Title: cys-2 (Assimilatory sulfite reductase), Neurospora crassa

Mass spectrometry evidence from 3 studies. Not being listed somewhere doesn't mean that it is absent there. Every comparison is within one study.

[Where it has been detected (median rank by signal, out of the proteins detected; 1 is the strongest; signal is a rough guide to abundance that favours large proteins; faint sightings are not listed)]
• mycelium [rank 280 of 3600 (1 study)]
• cultured cells [rank 270 of 3200 (2 studies, 140 to 400)]
• conidia [rank 1200 of 3600 (1 study)]